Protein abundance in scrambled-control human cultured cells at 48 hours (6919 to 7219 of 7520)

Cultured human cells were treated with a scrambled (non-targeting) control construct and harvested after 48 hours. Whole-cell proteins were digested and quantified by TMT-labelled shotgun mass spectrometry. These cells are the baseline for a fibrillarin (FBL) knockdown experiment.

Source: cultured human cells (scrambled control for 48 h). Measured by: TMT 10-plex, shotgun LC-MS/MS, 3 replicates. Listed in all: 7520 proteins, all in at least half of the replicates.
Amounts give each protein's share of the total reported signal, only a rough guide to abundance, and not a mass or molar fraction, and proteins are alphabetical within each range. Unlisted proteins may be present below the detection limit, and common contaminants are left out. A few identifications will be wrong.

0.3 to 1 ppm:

ABHD15
ACAD10
ACTMAP
ADAT1
ADCY6
AFAP1L1
AGMAT
AKAP5
ALG10
ALKBH1
ALKBH2
AMDHD2
AMFR
ANKRD44
ANKRD49
ANKRD54
AP4S1
APBB2
APC2
APLF
APOBEC3B
APOL3
ARID3A
ARL5B
ASH1L
ASXL2
ATP10D
B3GNTL1
BAG1
BAP1
BBS12
BCL7C
BICRA
BLTP1
BMP1
BRMS1
C2CD3
C2orf76
CACNA2D1
CADM4
CAPS
CARD11
CASP1
CBR4
CCBE1
CCDC134
CCDC77
CCN3
CDC45
CDIP1
CDKN1A
CDKN1B
CDS2
CENATAC
CENPN
CEP152
CEP76
CERS5
CHFR
CHST15
CISD3
CLMN
CLN5
CLSPN
CNOT7
CNOT8
CNPY4
COA6
COL1A1
COP1
COX15
CPT1C
CRIPT
CROT
CRTC3
CRY2
CTDSP2
CUEDC1
CYP27A1
CYP4V2
CYTH1
DCLK2
DCP1B
DCTPP1
DDA1
DDX12P
DENND2B
DENND5B
DEPDC1
DHDDS
DLG3
DMXL2
DPY19L4
DSE
DUS2
DYNC1I1
DYNC2LI1
E2F5
EFNB2
ELL2
ESCO1
ETV5
FAM20B
FAM222B
FANCA
FBXO42
FBXW2
FEM1B
FGFRL1
FHIP2B
FIRRM
FKBP1B
FN3K
FXN
GAB2
GATAD1
GATC
GDPD1
GFER
GFOD2
GGT5
GLI3
GPATCH3
HDDC2
HMGXB3
HOMER1
HS1BP3
HSF2
HVCN1
ICE1
IFI30
IFI44
IFT70B
IGFBP1
IGFBPL1
IQCJ-SCHIP1
JADE2
JPH1
KAT2A
KBTBD6
KCTD5
KDM8
KIAA0753
KLHDC4
KLHL11
KLHL24
KSR1
LIN9
LRP11
LRRC8D
MAD2L1BP
MAGEC1
MAP4K3
MARK4
MCC
MCL1
MECOM
MED19
MED26
MEF2D
MEX3D
MINDY1
MLX
MOCS1
MOSPD1
MPHOSPH9
MRC2
MSL3
MTNAP1
MUL1
MYL4
MYORG
MYRF
NAA38
NAGLU
NAGPA
NBDY
NCOA2
NDOR1
NFAT5
NSD3
NSMCE3
OFD1
OPHN1
OSER1
OTUD5
PABIR1
PBX2
PCGF5
PCNX1
PDIA5
PIAS2
PIGX
PIP4P1
PKNOX1
PLA2G15
PLEKHA2
PLEKHN1
POMGNT2
POMT2
POU2F2
PPIC
PRDM10
PSD3
PTAR1
PTPN6
PTS
Q9UF83 – Uncharacterized protein DKFZp434B061
RAB28
RAB9B
REPS2
RFFL
RFX5
RGMB
RHOD
RIC1
RIN3
RMND5A
RNF126
RNF19B
ROBO3
RPP25
RPUSD4
RSBN1L
RYK
SARAF
SAT2
SATB2
SDC1
SEC14L1
SELENOT
SEMA6B
SENP7
SERPINI1
SGCE
SGO1
SH2D5
SH3PXD2B
SIMC1
SKA2
SLC31A1
SLC35A1
SLC39A6
SLC6A9
SNAP47
SNTA1
SOS2
SPG7
SPRYD3
STIM2
STX17
TAB3
TAF8
TANGO2
TAPBPL
TATDN2
TBC1D25
TBC1D31
TBC1D8B
TCF12
TEP1
TFDP1
TGIF1
THEM4
TIMM17A
TIMM8B
TINAGL1
TMEM51
TMLHE
TNK1
TNK2
TOMM40L
TRAF3
TRAF3IP2
TRAF4
TREX1
TRIM11
TRIM2
TRIM41
TSEN15
TSPAN31
TTLL5
TWSG1
UBE2J2
UBN2
UNKL
USP22
WDCP
WDR4
WEE1
WIPF2
WLS
WRN
YAE1
ZBED5
ZCCHC9
ZFAND5
ZFP36L2
ZMAT5
ZNF317
ZNF639